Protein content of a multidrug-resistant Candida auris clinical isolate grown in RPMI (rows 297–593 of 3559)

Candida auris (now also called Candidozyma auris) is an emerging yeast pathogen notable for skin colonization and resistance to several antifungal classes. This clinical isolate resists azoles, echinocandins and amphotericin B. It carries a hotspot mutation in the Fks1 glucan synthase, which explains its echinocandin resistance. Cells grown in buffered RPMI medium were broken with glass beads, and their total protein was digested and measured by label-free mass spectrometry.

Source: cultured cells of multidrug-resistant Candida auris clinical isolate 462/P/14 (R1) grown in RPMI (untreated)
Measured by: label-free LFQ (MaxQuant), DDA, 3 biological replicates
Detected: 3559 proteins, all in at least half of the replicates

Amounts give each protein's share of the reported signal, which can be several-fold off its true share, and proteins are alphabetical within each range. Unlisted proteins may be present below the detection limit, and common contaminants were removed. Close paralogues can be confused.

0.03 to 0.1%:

| gene | protein name |
| --- | --- |
| ALA1 | Alanine--tRNA ligase |
| ARO1 | Pentafunctional AROM polypeptide |
| B9J08_000003 | Uncharacterized protein |
| B9J08_000015 | Homocitrate synthase |
| B9J08_000084 | Uncharacterized protein |
| B9J08_000140 | Cytochrome c oxidase subunit |
| B9J08_000142 | 40S ribosomal protein S26 |
| B9J08_000148 | Dolichyl-diphosphooligosaccharide--protein glycotransferase |
| B9J08_000236 | J domain-containing protein |
| B9J08_000268 | HMG box domain-containing protein |
| B9J08_000269 | Cell division control protein 42 homolog |
| B9J08_000275 | PROTEASOME_ALPHA_1 domain-containing protein |
| B9J08_000320 | Phosphoglycerate dehydrogenase |
| B9J08_000351 | Methionine-tRNA ligase, beta subunit |
| B9J08_000362 | Uncharacterized protein |
| B9J08_000363 | Carbonic anhydrase |
| B9J08_000383 | Glucose-signaling factor 2 |
| B9J08_000397 | Peroxisomal biogenesis factor 11 |
| B9J08_000431 | Vacuolar protein sorting-associated protein 1 |
| B9J08_000444 | SEC14 cytosolic factor |
| B9J08_000459 | Uncharacterized protein |
| B9J08_000462 | Serine/threonine-protein phosphatase |
| B9J08_000465 | Chorismate synthase |
| B9J08_000511 | Elongation of fatty acids protein |
| B9J08_000517 | Uncharacterized protein |
| B9J08_000589 | Dolichol-phosphate mannosyltransferase subunit 1 |
| B9J08_000603 | PRA1 family protein |
| B9J08_000681 | Dolichyl-phosphate-mannose--protein mannosyltransferase |
| B9J08_000740 | Glutamate dehydrogenase |
| B9J08_000755 | homoisocitrate dehydrogenase |
| B9J08_000766 | Aspartate transaminase |
| B9J08_000775 | Trehalose-phosphatase |
| B9J08_000780 | 3-hydroxyisobutyryl-CoA hydrolase, mitochondrial |
| B9J08_000800 | Adenylosuccinate lyase |
| B9J08_000810 | Actin-related protein 2/3 complex subunit 5 |
| B9J08_000867 | V-type proton ATPase subunit F |
| B9J08_000980 | Isocitrate dehydrogenase |
| B9J08_000983 | MICOS complex subunit MIC10 |
| B9J08_001005 | V-type proton ATPase subunit E |
| B9J08_001033 | PEP-CTERM system TPR-repeat lipoprotein |
| B9J08_001039 | TIGR01456 family HAD hydrolase |
| B9J08_001066 | WAC domain-containing protein |
| B9J08_001085 | 26S protease regulatory subunit 4 |
| B9J08_001106 | Thioredoxin domain-containing protein |
| B9J08_001150 | V-type proton ATPase subunit G |
| B9J08_001156 | Glutamyl-tRNA synthetase |
| B9J08_001176 | Phenylalanyl-tRNA synthetase beta subunit |
| B9J08_001177 | Uncharacterized protein |
| B9J08_001178 | Uncharacterized protein |
| B9J08_001188 | Suf domain-containing protein |
| B9J08_001216 | Dolichyl-phosphate-mannose--protein mannosyltransferase |
| B9J08_001243 | Eukaryotic translation initiation factor 4E |
| B9J08_001276 | RRM domain-containing protein |
| B9J08_001338 | 26S protease regulatory subunit 7 |
| B9J08_001365 | Uncharacterized protein |
| B9J08_001369 | L-ornithine N(5)-monooxygenase |
| B9J08_001385 | J domain-containing protein |
| B9J08_001392 | Mitochondrial import inner membrane translocase subunit TIM10 |
| B9J08_001413 | Tyrosine--tRNA ligase |
| B9J08_001416 | Actin-binding protein |
| B9J08_001421 | Isopentenyl-diphosphate Delta-isomerase |
| B9J08_001478 | Riboflavin synthase, alpha subunit |
| B9J08_001484 | 3-ketoacyl-CoA thiolase B, peroxisomal |
| B9J08_001533 | Aldedh domain-containing protein |
| B9J08_001566 | Uncharacterized protein |
| B9J08_001577 | Protein SVP26 |
| B9J08_001591 | Glutamate decarboxylase |
| B9J08_001606 | AIR synthase |
| B9J08_001624 | Isoleucyl-tRNA synthetase |
| B9J08_001642 | Xaa-Pro aminopeptidase |
| B9J08_001648 | Aminotran_1_2 domain-containing protein |
| B9J08_001674 | Nucleolar protein 58 |
| B9J08_001739 | Ran GTPase-activating protein 1 |
| B9J08_001759 | Ceramide very long chain fatty acid hydroxylase |
| B9J08_001765 | Leucyl-tRNA synthetase |
| B9J08_001783 | 26S proteasome regulatory subunit RPN1 |
| B9J08_001799 | Glycerol-3-phosphate dehydrogenase |
| B9J08_001803 | Histone-glutamine methyltransferase |
| B9J08_001809 | Uncharacterized protein |
| B9J08_001821 | Acyl carrier protein |
| B9J08_001823 | Arp2/3 complex 34 kDa subunit |
| B9J08_001871 | Eukaryotic translation initiation factor 4C |
| B9J08_001878 | Lysine--tRNA ligase |
| B9J08_001885 | 60S ribosomal protein L22 |
| B9J08_001902 | Coatomer subunit alpha |
| B9J08_001924 | Coatomer subunit beta |
| B9J08_001932 | Uncharacterized protein |
| B9J08_001944 | Acyl-protein thioesterase 1 |
| B9J08_002029 | TMEM205-like domain-containing protein |
| B9J08_002044 | CCA tRNA nucleotidyltransferase, mitochondrial |
| B9J08_002108 | Uncharacterized protein |
| B9J08_002109 | Endo-1,3(4)-beta-glucanase |
| B9J08_002110 | Major facilitator superfamily (MFS) profile domain-containing protein |
| B9J08_002112 | Mitochondrial import inner membrane translocase subunit TIM9 |
| B9J08_002116 | Asparaginyl-tRNA synthetase |
| B9J08_002117 | Arginosuccinase |
| B9J08_002124 | ATP-dependent RNA helicase DED1 |
| B9J08_002203 | F-actin-capping protein subunit beta |
| B9J08_002206 | Clathrin light chain |
| B9J08_002223 | Small GTP-binding protein |
| B9J08_002234 | Uncharacterized protein |
| B9J08_002261 | MARVEL domain-containing protein |
| B9J08_002268 | PROTEASOME_ALPHA_1 domain-containing protein |
| B9J08_002273 | Prohibitin |
| B9J08_002307 | Cap-associated protein CAF20 |
| B9J08_002323 | Septin-type G domain-containing protein |
| B9J08_002348 | Nucleolar complex-associated protein 3 |
| B9J08_002401 | t-SNARE coiled-coil homology domain-containing protein |
| B9J08_002406 | Proteasome endopeptidase complex |
| B9J08_002408 | Oxidored_FMN domain-containing protein |
| B9J08_002411 | Dolichyl-diphosphooligosaccharide--protein glycosyltransferase subunit 1 |
| B9J08_002429 | Asparagine synthase (glutamine-hydrolyzing) |
| B9J08_002448 | Zn(2)-C6 fungal-type domain-containing protein |
| B9J08_002548 | Coatomer subunit delta |
| B9J08_002568 | PROTEASOME_ALPHA_1 domain-containing protein |
| B9J08_002632 | D-fructose-6-phosphate amidotransferase |
| B9J08_002639 | NADH dehydrogenase [ubiquinone] 1 alpha subcomplex subunit |
| B9J08_002689 | Succinate dehydrogenase [ubiquinone] iron-sulfur subunit, mitochondrial |
| B9J08_002699 | V-type proton ATPase subunit H |
| B9J08_002732 | Glycolipid transfer protein domain-containing protein |
| B9J08_002746 | Nucleolar protein 56 |
| B9J08_002763 | AMP-binding domain-containing protein |
| B9J08_002780 | D-lactate dehydrogenase [cytochrome] 2, mitochondrial |
| B9J08_002786 | Ribosomal protein L7/L12 |
| B9J08_002791 | 2,3-diketo-5-methylthio-1-phosphopentane phosphatase |
| B9J08_002826 | Valyl-tRNA synthetase |
| B9J08_002876 | Calmodulin |
| B9J08_002918 | sphingolipid C(9)-methyltransferase |
| B9J08_002919 | Malate synthase |
| B9J08_002995 | Adenylyl-sulfate kinase |
| B9J08_003041 | Uncharacterized protein |
| B9J08_003053 | Uncharacterized protein |
| B9J08_003079 | Uncharacterized protein |
| B9J08_003103 | Phosphoserine transaminase |
| B9J08_003118 | Eukaryotic translation initiation factor eIF-1 |
| B9J08_003125 | Farnesyl pyrophosphate synthase |
| B9J08_003131 | RPOL4c domain-containing protein |
| B9J08_003167 | Aldehyde dehydrogenase domain-containing protein |
| B9J08_003215 | NADH-cytochrome b5 reductase |
| B9J08_003218 | BAR domain-containing protein |
| B9J08_003245 | Tubulin beta chain |
| B9J08_003261 | Mitochondrial import inner membrane translocase TIM40 |
| B9J08_003276 | Alpha-1,4 glucan phosphorylase |
| B9J08_003300 | NADH:ubiquinone oxidoreductase 30kDa subunit domain-containing protein |
| B9J08_003339 | Peptide-methionine (S)-S-oxide reductase |
| B9J08_003349 | Tryptophan synthase |
| B9J08_003360 | Uncharacterized protein |
| B9J08_003374 | Isocitrate lyase |
| B9J08_003435 | PROTEASOME_ALPHA_1 domain-containing protein |
| B9J08_003437 | Thioredoxin domain-containing protein |
| B9J08_003478 | Actin-related protein 2/3 complex subunit 4 |
| B9J08_003511 | Uncharacterized protein |
| B9J08_003609 | Glycine cleavage system P protein |
| B9J08_003622 | SHSP domain-containing protein |
| B9J08_003646 | Aspartate-semialdehyde dehydrogenase |
| B9J08_003651 | Uncharacterized protein |
| B9J08_003662 | Dipeptidyl peptidase 3 |
| B9J08_003669 | PCI domain-containing protein |
| B9J08_003673 | Dolichyl-diphosphooligosaccharide--protein glycosyltransferase subunit 2 |
| B9J08_003708 | Diadenosine tetraphosphate synthetase |
| B9J08_003722 | Homocitrate synthase |
| B9J08_003725 | Uncharacterized protein |
| B9J08_003778 | 26S protease regulatory subunit 6A |
| B9J08_003787 | Proteasome subunit beta type-3 |
| B9J08_003791 | Serine hydroxymethyltransferase |
| B9J08_003793 | Carboxypeptidase |
| B9J08_003804 | Cytochrome c |
| B9J08_003894 | Protein-synthesizing GTPase |
| B9J08_003956 | Uncharacterized protein |
| B9J08_003986 | Small GTP-binding protein |
| B9J08_004046 | GPI ethanolamine phosphate transferase 1 |
| B9J08_004091 | NADH-ubiquinone oxidoreductase |
| B9J08_004225 | Adenylosuccinate synthetase |
| B9J08_004237 | CS domain-containing protein |
| B9J08_004292 | Arginase |
| B9J08_004300 | RNB domain-containing protein |
| B9J08_004331 | Alcohol dehydrogenase 1 |
| B9J08_004367 | Uncharacterized protein |
| B9J08_004369 | Mitogen-activated protein kinase |
| B9J08_004382 | Receptor L-domain domain-containing protein |
| B9J08_004385 | W2 domain-containing protein |
| B9J08_004432 | Uncharacterized protein |
| B9J08_004433 | Cytochrome b-c1 complex subunit 6, mitochondrial |
| B9J08_004464 | Rho GDP-dissociation inhibitor |
| B9J08_004489 | Coatomer subunit gamma |
| B9J08_004503 | PROTEASOME_ALPHA_1 domain-containing protein |
| B9J08_004572 | Carboxypeptidase |
| B9J08_004648 | Type VII secretion-associated serine protease mycosin |
| B9J08_004653 | Actin-related protein 2 |
| B9J08_004797 | Uncharacterized protein |
| B9J08_004834 | Cell division control protein 10 |
| B9J08_004868 | tRNA ligase |
| B9J08_004932 | RuvB-like helicase |
| B9J08_004938 | Phospholipid:diacylglycerol acyltransferase |
| B9J08_004941 | Aldo_ket_red domain-containing protein |
| B9J08_004959 | FK506-binding protein |
| B9J08_004962 | PLCXc domain-containing protein |
| B9J08_004965 | Ribonucleoside-diphosphate reductase small chain |
| B9J08_004969 | TPR_REGION domain-containing protein |
| B9J08_004993 | Aspartate--tRNA ligase |
| B9J08_005011 | GOLD domain-containing protein |
| B9J08_005080 | Uncharacterized protein |
| B9J08_005084 | Importin N-terminal domain-containing protein |
| B9J08_005089 | Uncharacterized protein |
| B9J08_005103 | Mitochondrial 2-oxodicarboxylate carrier 2 |
| B9J08_005123 | Formyltetrahydrofolate synthetase |
| B9J08_005132 | 60S ribosomal export protein NMD3 |
| B9J08_005165 | Protein transporter SEC61 subunit alpha |
| B9J08_005188 | MIF4G domain-containing protein |
| B9J08_005201 | Pyruvate carboxylase |
| B9J08_005226 | Phosphotransferase |
| B9J08_005237 | RNA polymerase II degradation factor 1 |
| B9J08_005283 | Protein YOP1 |
| B9J08_005304 | Dolichyl-diphosphooligosaccharide--protein glycosyltransferase subunit WBP1 |
| B9J08_005340 | Sterol 24-C-methyltransferase |
| B9J08_005385 | RRM domain-containing protein |
| B9J08_005387 | Eukaryotic translation initiation factor 5A |
| B9J08_005440 | Probable electron transfer flavoprotein subunit alpha |
| B9J08_005459 | DNA damage-binding protein CMR1 |
| B9J08_005501 | Mitochondrial GTP/GDP carrier protein 1 |
| B9J08_005528 | GMP synthase [glutamine-hydrolyzing] |
| B9J08_005542 | DNA-binding protein, 42 kDa |
| B9J08_005552 | CRAL-TRIO domain-containing protein |
| B9J08_005573 | Uncharacterized protein |
| FKS1 | 1,3-beta-D-glucan-UDP glucosyltransferase |
| NCP1 | NADPH--cytochrome P450 reductase |
| OLA1 | Obg-like ATPase 1 |

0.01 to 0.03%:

| symbol | protein name |
| --- | --- |
| B9J08_000023 | Aminopeptidase |
| B9J08_000057 | Glutaminase |
| B9J08_000143 | Cytochrome c oxidase subunit 4, mitochondrial |
| B9J08_000323 | 26S proteasome regulatory subunit RPN2 |
| B9J08_000375 | Uncharacterized protein |
| B9J08_000602 | Leukotriene A(4) hydrolase |
| B9J08_000616 | VHS domain-containing protein |
| B9J08_000790 | Uncharacterized protein |
| B9J08_000850 | Pyr_redox_2 domain-containing protein |
| B9J08_000878 | 60S ribosomal protein L33-A |
| B9J08_001049 | Arginyl-tRNA synthetase |
| B9J08_001098 | Purine nucleoside phosphorylase |
| B9J08_001230 | Protein phosphatase PP2A regulatory subunit A |
| B9J08_001250 | ATP synthase subunit delta, mitochondrial |
| B9J08_001265 | WD_REPEATS_REGION domain-containing protein |
| B9J08_001277 | 2-isopropylmalate synthase |
| B9J08_001301 | Gal_mutarotas_2 domain-containing protein |
| B9J08_001403 | DLH domain-containing protein |
| B9J08_001406 | Proteasome subunit beta type-6 |
| B9J08_001427 | I/LWEQ domain-containing protein |
| B9J08_001432 | Fimbrin |
| B9J08_001461 | T-complex protein 1 subunit eta |
| B9J08_001477 | Proteasome subunit beta |
| B9J08_001503 | Uroporphyrinogen decarboxylase |
| B9J08_001653 | Protein transport protein SEC23 |
| B9J08_001788 | Transmembrane 9 superfamily member |
| B9J08_001820 | Cytochrome b-c1 complex subunit 10 |
| B9J08_001853 | Uncharacterized protein |
| B9J08_002107 | Fumarylacetoacetase-like C-terminal domain-containing protein |
| B9J08_002403 | TOG domain-containing protein |
| B9J08_002519 | Alanine--glyoxylate transaminase |
| B9J08_002526 | CUE domain-containing protein |
| B9J08_002629 | Acetolactate synthase |
| B9J08_002759 | NADH dehydrogenase (Quinone), G subunit |
| B9J08_002778 | Threonyl-tRNA synthetase |
| B9J08_002823 | Uncharacterized protein |
| B9J08_002847 | Peroxisomal hydratase-dehydrogenase-epimerase |
| B9J08_003098 | tRNA (guanine(10)-N(2))-methyltransferase |
| B9J08_003122 | NADH dehydrogenase [ubiquinone] flavoprotein 1, mitochondrial |
| B9J08_003246 | Complex 1 LYR protein domain-containing protein |
| B9J08_003290 | Glutaminyl-tRNA synthetase |
| B9J08_003771 | T-complex protein 1, zeta subunit |
| B9J08_003882 | Phospho-2-dehydro-3-deoxyheptonate aldolase |
| B9J08_003918 | Tryptophanyl-tRNA synthetase |
| B9J08_003926 | ATP synthase subunit K, mitochondrial |
| B9J08_003998 | Acetyl-coenzyme A synthetase |
| B9J08_004032 | Uncharacterized protein |
| B9J08_004042 | SAC domain-containing protein |
| B9J08_004338 | T-complex protein 1 subunit gamma |
| B9J08_004393 | CTP synthase |
| B9J08_004437 | Elongation of fatty acids protein |
| B9J08_004454 | Thioredoxin-like fold domain-containing protein |
| B9J08_004506 | Protein PBDC1 homolog |
| B9J08_004550 | Glucose-6-phosphate 1-dehydrogenase |
| B9J08_004554 | Protein transport protein SEC24 |
| B9J08_004658 | UBC core domain-containing protein |
| B9J08_004687 | Coatomer subunit beta |
| B9J08_004856 | UV excision repair protein RAD23 |
| B9J08_004905 | Uncharacterized protein |
| B9J08_005134 | 6-phosphogluconolactonase-like protein |
| B9J08_005245 | 1,3-beta-glucanosyltransferase |
| B9J08_005285 | V-type proton ATPase subunit C |
| B9J08_005350 | Uncharacterized protein |
| B9J08_005355 | NADH dehydrogenase [ubiquinone] iron-sulfur protein 4, mitochondrial |
| B9J08_005428 | Cysteine synthase |
| B9J08_005443 | N-acetyltransferase domain-containing protein |
| B9J08_005497 | Uncharacterized protein |
| B9J08_005510 | Ribonucloprotein |
| MEU1 | S-methyl-5-thioadenosine phosphorylase |
| NIP1 | Eukaryotic translation initiation factor 3 subunit C |